## Proteome of wild-type Acinetobacter baumannii ATCC 19606 cells [1-229 of 2290]

Whole cells of the wild-type A. baumannii type strain ATCC 19606 were lysed and digested, and proteins were measured by label-free quantification. This strain served as the reference for comparison with xanthocillin-resistant mutants. A. baumannii is a Gram-negative, multidrug-resistant hospital pathogen.

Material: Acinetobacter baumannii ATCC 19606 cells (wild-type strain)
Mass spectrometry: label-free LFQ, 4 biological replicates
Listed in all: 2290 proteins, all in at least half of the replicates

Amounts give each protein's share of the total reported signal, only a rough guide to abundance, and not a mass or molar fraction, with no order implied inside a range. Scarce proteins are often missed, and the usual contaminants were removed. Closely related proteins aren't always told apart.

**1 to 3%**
Gene	Description
fusA	Elongation factor G
groL	60 kDa chaperonin
mdh	Malate dehydrogenase
tuf	Elongation factor Tu

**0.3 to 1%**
Gene name	Name
aceE	Pyruvate dehydrogenase E1 component
acnB	Aconitate hydratase B
ahpC	Alkyl hydroperoxide reductase C
atpA	ATP synthase subunit alpha
atpD	ATP synthase subunit beta
cyp	Peptidyl-prolyl cis-trans isomerase
dadA	D-amino acid dehydrogenase
dnaK	Chaperone protein DnaK
eno	Enolase
etfA	Electron transfer flavoprotein subunit alpha
etfB	Electron transfer flavoprotein subunit beta
fadB	Fatty acid oxidation complex subunit alpha
gabT	4-aminobutyrate transaminase
gap	Glyceraldehyde-3-phosphate dehydrogenase
HMPREF0010_01248	Vitamin B12-dependent ribonucleotide reductase
HMPREF0010_01362	Elongation factor Tu C-terminal domain protein
HMPREF0010_01378	OmpA family protein
HMPREF0010_01565	META domain protein
HMPREF0010_01940	Outer membrane insertion signal domain protein
HMPREF0010_02015	Outer membrane porin, OprD family
HMPREF0010_02166	Uncharacterized protein
HMPREF0010_02224	Isocitrate dehydrogenase
HMPREF0010_02340	Malate dehydrogenase (Oxaloacetate-decarboxylating) (NADP(+))
HMPREF0010_02865	Tat pathway signal sequence domain protein
HMPREF0010_03516	Uncharacterized protein
hupB	DNA-binding protein HU-beta
lpdA	Dihydrolipoyl dehydrogenase
omp38	Outer membrane protein Omp38
pckG	Phosphoenolpyruvate carboxykinase
pnp	Polyribonucleotide nucleotidyltransferase
ppsA	Phosphoenolpyruvate synthase
purL	Phosphoribosylformylglycinamidine synthase
rplA	50S ribosomal protein L1
rplB	50S ribosomal protein L2
rplC	50S ribosomal protein L3
rplD	50S ribosomal protein L4
rplE	50S ribosomal protein L5
rplF	50S ribosomal protein L6
rplI	50S ribosomal protein L9
rplJ	50S ribosomal protein L10
rplK	50S ribosomal protein L11
rplL	50S ribosomal protein L7/L12
rplO	50S ribosomal protein L15
rpoB	DNA-directed RNA polymerase subunit beta
rpoC	DNA-directed RNA polymerase subunit beta
rpsA	30S ribosomal protein S1
rpsB	30S ribosomal protein S2
rpsC	30S ribosomal protein S3
rpsD	30S ribosomal protein S4
rpsE	30S ribosomal protein S5
rpsG	30S ribosomal protein S7
rpsJ	30S ribosomal protein S10
sdhA	Succinate dehydrogenase flavoprotein subunit
sodB	Superoxide dismutase
sucA	Oxoglutarate dehydrogenase (Succinyl-transferring), E1 component
sucB	Dihydrolipoyllysine-residue succinyltransferase component of 2-oxoglutarate dehydrogenase complex
sucC	Succinate--CoA ligase
sucD	Succinate--CoA ligase
tig	Trigger factor
tsf	Elongation factor Ts
ttg2D	Toluene tolerance protein Ttg2D

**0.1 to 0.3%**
Gene	Protein
accA	Acetyl-coenzyme A carboxylase carboxyl transferase subunit alpha
accB	Biotin carboxyl carrier protein of acetyl-CoA carboxylase
accC	Biotin carboxylase
accD	Acetyl-coenzyme A carboxylase carboxyl transferase subunit beta
aceF	Dihydrolipoamide acetyltransferase component of pyruvate dehydrogenase complex
acnA	Aconitate hydratase
acnD	2-methylisocitrate dehydratase, Fe/S-dependent
adk	Adenylate kinase
ahcY	Adenosylhomocysteinase
alaS	Alanine--tRNA ligase
argG	Argininosuccinate synthase
argS	Arginine--tRNA ligase
asd	Aspartate-semialdehyde dehydrogenase
aspC	Aminotransferase
aspS	Aspartate--tRNA(Asp/Asn) ligase
astD	N-succinylglutamate 5-semialdehyde dehydrogenase
atpC	ATP synthase epsilon chain
atpF	ATP synthase subunit b
atpG	ATP synthase gamma chain
atpH	ATP synthase subunit delta
carB	Carbamoyl-phosphate synthase large chain
clpB	Chaperone protein ClpB
clpP	ATP-dependent Clp protease proteolytic subunit
cspG	Cold shock-like protein CspG
D0CCU4	Acetylornithine aminotransferase
dacF	Serine-type D-Ala-D-Ala carboxypeptidase
dapD	2,3,4,5-tetrahydropyridine-2,6-dicarboxylate N-succinyltransferase
dat	Diaminobutyrate--2-oxoglutarate transaminase
degT	Pleiotropic regulatory protein DegT
efp	Elongation factor P
etfdh	Electron transfer flavoprotein-ubiquinone oxidoreductase
ettA	ATP-binding cassette protein, ChvD family
fabB	Beta-ketoacyl-acyl-carrier-protein synthase I
fabD	Malonyl CoA-acyl carrier protein transacylase
fabG	3-oxoacyl-[acyl-carrier-protein] reductase
fabI	Enoyl-[acyl-carrier-protein] reductase
fadA	3-ketoacyl-CoA thiolase
fadD	Long-chain-fatty-acid--CoA ligase
fba	Fructose-1,6-bisphosphate aldolase
ffh	Signal recognition particle protein
folD	Bifunctional protein FolD
frr	Ribosome-recycling factor
ftsZ	Cell division protein FtsZ
gcd	Quinoprotein glucose dehydrogenase
glcB	Malate synthase G
glmS	Glutamine--fructose-6-phosphate aminotransferase [isomerizing]
glnA	Glutamine synthetase
glyA	Serine hydroxymethyltransferase
glyS	Glycine--tRNA ligase beta subunit
groS	10 kDa chaperonin
guaA	GMP synthase [glutamine-hydrolyzing]
guaB	Inosine-5-monophosphate dehydrogenase
gyrB	DNA gyrase subunit B
hemF	Coproporphyrinogen oxidase
hflB	ATP-dependent zinc metalloprotease FtsH
hfq	RNA-binding protein Hfq
HMPREF0010_00109	Spore Coat Protein U domain protein
HMPREF0010_00192	Oxidoreductase, short chain dehydrogenase/reductase family protein
HMPREF0010_00274	Universal stress protein
HMPREF0010_00593	Putative acriflavine resistance protein A
HMPREF0010_00646	Acetyl-CoA C-acetyltransferase
HMPREF0010_00831	Bifunctional protein PutA
HMPREF0010_00913	L-asparaginase, type II
HMPREF0010_00917	Tetratricopeptide repeat family protein
HMPREF0010_01010	Putative acetyl-CoA carboxylase, biotin carboxylase subunit
HMPREF0010_01013	2-oxoacid:ferredoxin/flavodoxin oxidoreductase, gamma subunit
HMPREF0010_01124	Type VI secretion protein, EvpB/VC_A0108 family
HMPREF0010_01322	LysM domain protein
HMPREF0010_01535	Uncharacterized protein
HMPREF0010_01747	Fumarate hydratase class I
HMPREF0010_01988	Homoserine dehydrogenase
HMPREF0010_02076	SCP2 domain-containing protein
HMPREF0010_02233	Peptidase M16 inactive domain protein
HMPREF0010_02313	ErfK/YbiS/YcfS/YnhG
HMPREF0010_02318	Beta-lactamase
HMPREF0010_02437	Succinate-semialdehyde dehydrogenase
HMPREF0010_02483	Succinate CoA transferase
HMPREF0010_02486	Tex-like protein N-terminal domain protein
HMPREF0010_02525	LemA family protein
HMPREF0010_02737	Acyl-CoA dehydrogenase, C-terminal domain protein
HMPREF0010_02738	Acyl-CoA dehydrogenase, C-terminal domain protein
HMPREF0010_02773	Porin
HMPREF0010_02962	LysM domain protein
HMPREF0010_03012	Curli production assembly/transport component CsgG
HMPREF0010_03076	Aspartokinase
HMPREF0010_03145	Peptidase, M48 family
HMPREF0010_03167	Uncharacterized protein
HMPREF0010_03181	Glutathione peroxidase
HMPREF0010_03237	Endoribonuclease L-PSP
HMPREF0010_03266	Aminotransferase
HMPREF0010_03286	Oxidoreductase, NAD-binding domain protein
HMPREF0010_03287	Nucleotide sugar dehydrogenase
HMPREF0010_03483	Putative ribosomal subunit interface protein
HMPREF0010_03537	Carbapenem susceptibility porin CarO
HMPREF0010_03695	Uncharacterized protein
htpG	Chaperone protein HtpG
hutU	Urocanate hydratase
icd	Isocitrate dehydrogenase
ileS	Isoleucine--tRNA ligase
ilvC	Ketol-acid reductoisomerase (NADP(+))
ilvE	Branched-chain-amino-acid aminotransferase
infB	Translation initiation factor IF-2
leuS	Leucine--tRNA ligase
lldD	L-lactate dehydrogenase
lysS	Lysine--tRNA ligase
maeA	NAD-dependent malic enzyme
minD	Septum site-determining protein MinD
mreB	Rod shape-determining protein MreB
mucD	Periplasmic serine endoprotease DegP-like
ndk	Nucleoside diphosphate kinase
nuoD	NADH-quinone oxidoreductase subunit C/D
nuoF	NADH-quinone oxidoreductase subunit F
nuoG	NADH-quinone oxidoreductase
nusA	Transcription termination/antitermination protein NusA
oprM	Outer membrane efflux protein OprM
paaN	Phenylacetic acid degradation protein paaN
pgk	Phosphoglycerate kinase
pheT	Phenylalanine--tRNA ligase beta subunit
ppa	Inorganic pyrophosphatase
ppc	Phosphoenolpyruvate carboxylase
ppnP	Pyrimidine/purine nucleoside phosphorylase
prpB	2-methylisocitrate lyase
purA	Adenylosuccinate synthetase
purB	Adenylosuccinate lyase
purC	Phosphoribosylaminoimidazole-succinocarboxamide synthase
purH	Bifunctional purine biosynthesis protein PurH
pxpA	5-oxoprolinase subunit A
pycA	Pyruvate carboxylase subunit A
ribH	6,7-dimethyl-8-ribityllumazine synthase
rplM	50S ribosomal protein L13
rplN	50S ribosomal protein L14
rplQ	50S ribosomal protein L17
rplR	50S ribosomal protein L18
rplS	50S ribosomal protein L19
rplV	50S ribosomal protein L22
rplW	50S ribosomal protein L23
rplX	50S ribosomal protein L24
rplY	50S ribosomal protein L25
rpmC	50S ribosomal protein L29
rpmD	50S ribosomal protein L30
rpoA	DNA-directed RNA polymerase subunit alpha
rpoD	RNA polymerase sigma factor RpoD
rpsF	30S ribosomal protein S6
rpsH	30S ribosomal protein S8
rpsI	30S ribosomal protein S9
rpsK	30S ribosomal protein S11
rpsM	30S ribosomal protein S13
rpsN	30S ribosomal protein S14
rpsO	30S ribosomal protein S15
rpsP	30S ribosomal protein S16
rpsR	30S ribosomal protein S18
rstA	Transcriptional regulatory protein RstA
secB	Protein-export protein SecB
serA	Phosphoglycerate dehydrogenase
sQR	Succinate dehydrogenase iron-sulfur subunit
thrC	Threonine synthase
thrS	Threonine--tRNA ligase
tkt	Transketolase
trxA	Thioredoxin
typA	GTP-binding protein TypA
tyrS	Tyrosine--tRNA ligase
valS	Valine--tRNA ligase
yaeT	Outer membrane protein assembly factor BamA
yfiO	Outer membrane protein assembly factor BamD

The most abundant proteins are the translation machinery (elongation factors Tu, G and Ts and many ribosomal proteins), the chaperones GroEL and DnaK, and enzymes of the TCA cycle. Outer membrane proteins such as Omp38 and OmpA-family proteins rank high, as expected for a Gram-negative envelope.